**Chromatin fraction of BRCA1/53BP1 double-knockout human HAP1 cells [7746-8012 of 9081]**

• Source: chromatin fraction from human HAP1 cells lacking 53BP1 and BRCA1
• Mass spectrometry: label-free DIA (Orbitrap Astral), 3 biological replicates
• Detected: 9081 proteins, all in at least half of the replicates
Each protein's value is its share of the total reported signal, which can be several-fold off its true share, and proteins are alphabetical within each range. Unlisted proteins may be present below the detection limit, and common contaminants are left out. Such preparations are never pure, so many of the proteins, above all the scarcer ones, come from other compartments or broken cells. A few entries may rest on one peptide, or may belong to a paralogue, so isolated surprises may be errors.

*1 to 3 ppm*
• ACP6
• ADGRV1
• AGAP1
• AIG1
• AJUBA
• AKAP10
• AKIRIN2
• ALAD
• ALKBH4
• ANKRD9
• ANO8
• ANTKMT
• AP5Z1
• ARHGAP32
• ART5
• ASB7
• ATG4C
• ATPSCKMT
• ATXN1L
• AZI2
• B3GALNT2
• B4GALNT3
• BBS7
• BICC1
• BSPRY
• BTBD9
• C18orf32
• C5orf34
• CACNB3
• CCDC102A
• CCDC14
• CCDC77
• CDC42EP2
• CEP20
• CEP83
• CGRRF1
• CHST12
• CLCN2
• COA8
• COL25A1
• CRLF1
• CRTC2
• CRTC3
• CYB5R4
• DEDD/CUEDC1
• DENND1A
• DENND1B
• DENND4B
• DGCR2
• DIPK1B
• DLGAP1
• DMRTA2
• DTX2
• EN2
• ERICH1
• ERN1
• ERO1B
• EYA4
• FAM185A
• FAM219B
• FANCL
• FBXL12
• FBXO4
• FIGN
• FKBP1B
• FKBPL
• FOXM1
• FOXN3
• GALNT13
• GARRE1
• GGT1/GGT3P
• GK5
• GNA14
• HCK
• HEMK2
• HYCC2
• INO80B
• INPP1
• IRS2
• JAZF1
• JDP2
• KANK2
• KCTD20
• LAPTM4A
• LIPE
• LRCH4
• LRFN1
• LRRCC1
• LTO1
• MAML1
• MAP2K5
• MAP3K1
• MAPK12
• MAPRE3
• MAST2
• MED21
• MEGF8
• MEIS2
• MELTF
• METTL8
• MLLT6
• MLXIP
• MMP15
• MOB3B
• MOSPD1
• MPLKIP
• MTBP
• MTHFSD
• NAPEPLD
• NBEAL2
• NCOA1
• NEIL1
• NKX2-2/NKX2-3
• NPRL2
• NUDT18
• OLFM2
• P2RX4
• PARP10
• PCBP4
• PELI2
• PITPNC1
• PLEKHO1
• PLTP
• POLR1H
• PRKG2
• RAB32
• RESF1
• RHBDD3
• RHOBTB3
• RNF123
• RNF150
• RNF167
• RNF26
• RNF41
• RPUSD1
• RSAD1
• RWDD2B
• SAV1
• SCAMP5
• SEC14L1
• SELENBP1
• SETD5
• SHISA3
• SHROOM4
• SIK3
• SLC25A38
• SLC25A43
• SLC27A5
• SLC35C2
• SLC35F5
• SLC36A1
• SLC46A3
• SMAGP
• SNAPC3
• SORBS1
• SOX21
• SOX6
• SPATA33
• SPIDR
• SPSB2
• SSBP4
• ST3GAL5
• STARD9
• STRA6
• STRADA
• SUGCT
• TAB2
• TAF5L
• TBC1D30
• TCF7L2
• TEAD4
• TENT4A
• TGIF2
• TIGD1
• TJP3
• TLX1
• TMCO6
• TMEM87B
• TOPORS
• TP73
• TRADD
• TRAF7
• TRIM26
• TSPAN9
• TTC8
• TTN/ZC3H13
• TXNRD3
• UBE2Q2
• UVSSA
• VEZF1
• WDFY2
• WDFY3
• WDR35
• WHR1
• WNK3
• YAE1
• YY2
• ZBTB24
• ZDHHC4
• ZNF574
• ZNF627
• ZNF691
• ZNF767P

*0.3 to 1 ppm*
• ABHD17A
• ACVR1
• AEN
• AGGF1
• ANGEL1
• AP4M1
• BOD1
• CHRDL1
• CPE
• DAPK1
• DCUN1D3
• DNAJC14
• EEF2KMT/FAM86B2/FAM86B1/…
• ENO3
• EVI5
• FAN1
• FKTN
• FUT11
• GPN2
• HAAO
• HDAC4
• INSIG2
• IPMK
• ITGB3BP
• KIAA0586
• KIF13A
• LIN37
• LPIN1
• MYO15B
• NLGN1
• PABIR1
• PABPC4L
• PCLO
• PNMA8A
• PTPN18
• RAB30
• RFXAP
• RSL24D1
• SESN2
• SFMBT1
• SGK3
• SGMS2
• SHROOM1
• SLC35A5
• SNX16
• SNX25
• SOBP
• SP4
• SPIRE1
• SPRING1
• SREBF1
• SSX2IP
• TAF1C
• TAF4B
• TAF9
• TEF
• TMTC2
• UBE3B
• ULK1
• USP40
• WASF3
• ZBTB1
• ZBTB7A
• ZNF275